Title: Dock7 Dedicator of cytokinesis protein 7, Mus musculus (entries 1 to 177 of 354)

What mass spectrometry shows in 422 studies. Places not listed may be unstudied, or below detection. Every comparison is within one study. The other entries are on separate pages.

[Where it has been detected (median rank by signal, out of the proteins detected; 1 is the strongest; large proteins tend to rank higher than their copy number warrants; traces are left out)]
- cortical thymic epithelial cells [rank 69 of 2900 (1 study)]
- cortical astrocytes [rank 210 of 6500 (1 study)]
- B16-F10 cells [rank 230 of 7400 (1 study)]
- embryo head [rank 320 of 7400 (1 study)]
- MH22a cells [rank 380 of 6300 (1 study)]
- cortical neurons (Mus musculus with West Nile virus) [rank 340 of 4800 (1 study)]
- B16 cells [rank 440 of 5600 (1 study)]
- N9 microglia [rank 530 of 6300 (1 study)]
- NSC-34 cells [rank 640 of 6300 (1 study)]
- ML-1 cells [rank 690 of 7000 (1 study)]
- glomeruli [rank 840 of 9700 (1 study)]
- neocortex [rank 650 of 5100 (1 study)]
- spinal cord neural stem cells [rank 680 of 5400 (1 study)]
- mesangial cells [rank 550 of 3500 (1 study)]
- LLC cells [rank 700 of 5500 (1 study)]
- anterior presomitic mesoderm [rank 860 of 7500 (1 study)]
- fibroblasts [rank 790 of 6400 (2 studies, 420 to 1200)]
- cortico-hippocampal neurons [rank 620 of 3800 (1 study)]
- colon epithelium (Mus musculus with Citrobacter rodentium) [rank 820 of 6300 (1 study)]
- posterior presomitic mesoderm [rank 900 of 7400 (1 study)]
- somites [rank 940 of 7500 (1 study)]
- thalamus [rank 1000 of 8800 (1 study)]
- podocytes [rank 870 of 5500 (2 studies, 690 to 1000)]
- skin fibroblasts [rank 880 of 5400 (1 study)]
- spermatogonia [rank 940 of 5900 (2 studies, 900 to 980)]
- tendon [rank 580 of 2300 (1 study)]
- muscle satellite cells [rank 660 of 2700 (1 study)]
- LM3 cells [rank 980 of 5800 (1 study)]
- forebrain [rank 1200 of 7600 (1 study)]
- pericytes [rank 1000 of 5000 (1 study)]
- NIH-3T3 cells [rank 1100 of 5300 (6 studies, 630 to 1600)]
- kidney glomerulus [rank 1500 of 8800 (1 study)]
- spinal cord stem cell cultures [rank 1100 of 4900 (1 study)]
- E0771 cells [rank 1200 of 6000 (1 study)]
- tail tendon [rank 780 of 2300 (1 study)]
- granulosa cells [rank 940 of 3200 (1 study)]
- 3T3-L1 adipocytes [rank 930 of 3000 (1 study)]
- iKras PDAC cells [rank 1200 of 5100 (1 study)]
- cancer-associated fibroblasts [rank 1300 of 5500 (1 study)]
- lung tumor [rank 1300 of 5500 (1 study)]
- preosteoclasts [rank 1300 of 5600 (1 study)]
- superior mesenteric artery [rank 880 of 2400 (1 study)]
- alveolar type 2 cells [rank 1100 of 3700 (1 study)]
- submandibular gland [rank 1100 of 3900 (1 study)]
- embryonic cerebral cortex [rank 1400 of 6200 (2 studies, 1300 to 1600)]
- cortical neurons [rank 1400 of 5800 (6 studies, 430 to 2600)]
- C2C12 cells [rank 1400 of 6100 (2 studies)]
- tenocytes [rank 1500 of 6200 (1 study)]
- head [rank 1400 of 5800 (1 study)]
- hepatoma cells [rank 1800 of 8600 (1 study)]
- colon epithelial cells [rank 1500 of 5800 (4 studies, 690 to 2600)]
- gastric epithelial cells [rank 1300 of 4400 (1 study)]
- colon (Mus musculus with Citrobacter rodentium) [rank 1400 of 4700 (1 study)]
- subcutaneous adipose tissue [rank 2000 of 8700 (1 study)]
- retinal progenitor cells [rank 1400 of 4700 (1 study)]
- aortic root [rank 1000 of 2400 (1 study)]
- cortical cultures [rank 1400 of 4200 (1 study)]
- mIMCD-3 cells [rank 1500 of 5100 (2 studies, 1400 to 1600)]
- neural progenitor cells [rank 1400 of 4600 (2 studies, 700 to 2200)]
- embryonic fibroblasts [rank 1500 of 5000 (25 studies, middle half 840 to 2000)]
- testis [rank 1800 of 6600 (6 studies, 300 to 3000)]
- abscess interface (Mus musculus with Staphylococcus aureus) [rank 1000 of 2200 (1 study)]
- MPC3 cells [rank 1100 of 2500 (1 study)]
- thoracic aorta [rank 2000 of 7900 (1 study)]
- sublingual gland [rank 1400 of 3900 (1 study)]
- ovary [rank 1900 of 6900 (2 studies, 1300 to 2500)]
- lung [rank 1700 of 5800 (17 studies, middle half 1200 to 2400)]
- CLU177 cells [rank 1500 of 4100 (1 study)]
- calvarial osteoblasts [rank 1600 of 4800 (1 study)]
- cortical cultures (Mus musculus with Human alphaherpesvirus 1) [rank 1500 of 4100 (1 study)]
- visceral adipose tissue [rank 2200 of 8700 (1 study)]
- round spermatids [rank 2000 of 7000 (1 study)]
- inhibitory forebrain neurons [rank 1500 of 3800 (1 study)]
- pancreatic islets [rank 2100 of 7200 (4 studies, 1800 to 2600)]
- ileum [rank 1900 of 6100 (1 study)]
- MutuDC cells [rank 2000 of 6400 (1 study)]
- monocytic MDSCs [rank 1100 of 1900 (1 study)]
- distal colon [rank 2000 of 6000 (1 study)]
- cardiac outflow tract [rank 2000 of 6200 (1 study)]
- small intestine epithelium [rank 1700 of 4200 (2 studies, 94 to 3300)]
- primary myoblasts [rank 1900 of 5000 (2 studies, 1600 to 2100)]
- cortical projection neurons [rank 1000 of 1400 (1 study)]
- lung fibroblasts [rank 2200 of 7100 (1 study)]
- C2C12 myotubes [rank 1600 of 3800 (3 studies, 1400 to 2100)]
- KP-1 cells [rank 1600 of 3600 (1 study)]
- macrophages [rank 2000 of 5500 (2 studies, 1900 to 2000)]
- alveolar macrophages [rank 1700 of 4000 (1 study)]
- kidney abscess (Mus musculus with Staphylococcus aureus) [rank 1200 of 2100 (1 study)]
- neural stem cells [rank 1600 of 3700 (4 studies, 920 to 1900)]
- glomerulus [rank 1900 of 5100 (4 studies, 1400 to 2500)]
- spermatocytes [rank 2300 of 7000 (1 study)]
- proximal colon [rank 2100 of 5900 (1 study)]
- lens fiber cells [rank 1300 of 2300 (1 study)]
- MIN6 cells [rank 2100 of 5600 (2 studies, 1800 to 2400)]
- Neuro-2a cells [rank 2400 of 6900 (3 studies, 2200 to 2800)]
- Hepa 1-6 cells [rank 2500 of 7800 (1 study)]
- midbrain [rank 2000 of 5100 (1 study)]
- bone marrow-derived macrophages [rank 2300 of 6200 (8 studies, middle half 1700 to 2500)]
- intestinal crypts [rank 1800 of 3800 (2 studies, 990 to 2500)]
- sciatic nerve [rank 2300 of 6400 (5 studies, 590 to 3000)]
- primary neurons [rank 2800 of 9200 (1 study)]
- olfactory bulb [rank 2100 of 5200 (2 studies, 1900 to 2300)]
- bone marrow inflammatory monocytes [rank 2400 of 6700 (1 study)]
- diaphragm [rank 2300 of 6100 (1 study)]
- Pfa1 cells [rank 1900 of 4100 (1 study)]
- astrocytes [rank 2400 of 6800 (2 studies, 880 to 3900)]
- osteoclasts [rank 1700 of 3400 (1 study)]
- colon [rank 2100 of 4800 (7 studies, 1200 to 4700)]
- prefrontal cortex [rank 2400 of 6200 (3 studies, 1700 to 3200)]
- KPK cells [rank 1800 of 3700 (1 study)]
- dorsal root ganglion [rank 2700 of 7900 (3 studies, 200 to 2800)]
- muscle stem cells [rank 2300 of 5900 (2 studies, 1800 to 2800)]
- retina [rank 2400 of 6100 (5 studies, 1800 to 4200)]
- brain [rank 2400 of 6000 (29 studies, middle half 1700 to 3200)]
- GT1-7 cells [rank 1900 of 3700 (1 study)]
- aorta [rank 2000 of 4400 (3 studies, 1800 to 2100)]
- spinal cord [rank 2100 of 4600 (2 studies, 780 to 3400)]
- spinal cord macrophages [rank 2800 of 8400 (1 study)]
- nucleus pulposus [rank 2000 of 4300 (1 study)]
- lung adenocarcinoma cells [rank 2300 of 5500 (1 study)]
- neuroblastoma tumor [rank 2900 of 8200 (2 studies, 2100 to 3700)]
- embryo [rank 2300 of 5400 (2 studies, 1500 to 3100)]
- MEF cells [rank 2300 of 5100 (1 study)]
- oocytes [rank 2200 of 4700 (2 studies, 1500 to 2900)]
- stomach [rank 2800 of 7700 (3 studies, 2400 to 2900)]
- muscle [rank 1900 of 3500 (1 study)]
- RAW264.7 cells [rank 2400 of 5300 (3 studies, 2100 to 3500)]
- IMG microglial cells [rank 2900 of 7700 (2 studies, 2800 to 3000)]
- cerebral cortex [rank 2700 of 6600 (9 studies, middle half 1700 to 3600)]
- liver sinusoidal endothelial cells [rank 2700 of 6500 (1 study)]
- Paneth cells (Mus musculus with Salmonella enterica) [rank 2300 of 4600 (1 study)]
- spleen [rank 2700 of 6600 (9 studies, middle half 1500 to 3300)]
- kidney medullary cells [rank 2200 of 4200 (1 study)]
- Paneth cells [rank 2300 of 4600 (1 study)]
- sperm [rank 2300 of 4600 (2 studies, 2100 to 2600)]
- hippocampal neurons [rank 2900 of 7300 (2 studies, 2800 to 3100)]
- AML12 cells [rank 2600 of 5800 (2 studies, 1800 to 3500)]
- skeletal muscle [rank 2500 of 5100 (2 studies, 1700 to 3300)]
- lens [rank 2000 of 3200 (1 study)]
- lymph node fibroblastic reticular cells [rank 1900 of 2800 (1 study)]
- intestinal epithelial cells [rank 3000 of 7300 (1 study)]
- immortalized macrophages [rank 2500 of 4900 (1 study)]
- kidney [rank 2800 of 6000 (13 studies, middle half 2500 to 3600)]
- pancreatic cancer cells [rank 3000 of 7100 (1 study)]
- heart [rank 2300 of 4300 (6 studies, 1100 to 3300)]
- pancreas [rank 3000 of 7000 (3 studies, 490 to 3500)]
- Y1 cells [rank 2200 of 3400 (1 study)]
- microglia [rank 3000 of 6300 (7 studies, 1800 to 4600)]
- immortalized bone marrow-derived macrophages [rank 2600 of 4800 (4 studies, 1200 to 3400)]
- intestinal organoids [rank 2700 of 5300 (2 studies, 1300 to 4200)]
- brain endothelial cells [rank 3000 of 6400 (2 studies, 2500 to 3500)]
- hypothalamus [rank 3000 of 6300 (5 studies, 2300 to 3600)]
- hippocampus [rank 2700 of 5300 (19 studies, middle half 2400 to 3200)]
- epididymal white adipose tissue [rank 2800 of 5300 (2 studies, 2300 to 3200)]
- striatum [rank 2900 of 5700 (7 studies, 1100 to 4200)]
- gonadal white adipocytes [rank 3400 of 7600 (1 study)]
- preMegE bone marrow progenitors [rank 2500 of 4200 (1 study)]
- reprogrammed hepatocytes [rank 2500 of 3800 (1 study)]
- paw skin [rank 3300 of 6900 (2 studies, 3000 to 3600)]
- cultured hippocampal neurons [rank 2700 of 4400 (1 study)]
- hepatocytes [rank 3400 of 7100 (2 studies, 2900 to 4000)]
- embryonic stem cells [rank 3000 of 5500 (16 studies, middle half 2400 to 3100)]
- cecum [rank 2700 of 4200 (1 study)]
- back skin [rank 2500 of 3600 (1 study)]
- subcutaneous white adipose tissue [rank 3200 of 5900 (2 studies, 2700 to 3700)]
- small intestine [rank 3300 of 6000 (2 studies, 3100 to 3400)]
- BV-2 cells [rank 3300 of 6200 (3 studies, 1800 to 3500)]
- blood progenitor cells [rank 3800 of 8300 (1 study)]
- femur [rank 3300 of 6200 (1 study)]
- thymus [rank 3800 of 7900 (2 studies, 3100 to 4400)]
- intestine [rank 3700 of 7600 (3 studies, 1900 to 4400)]
- small cell lung cancer cells [rank 3200 of 5700 (1 study)]
- Hoxb8 progenitor cells [rank 2900 of 4800 (1 study)]
- adipose tissue [rank 3400 of 6500 (1 study)]
- cultured microglia [rank 3600 of 7000 (1 study)]
- neural retina [rank 3400 of 6200 (2 studies, 3000 to 3800)]
- jejunum [rank 3200 of 5400 (3 studies, 620 to 3700)]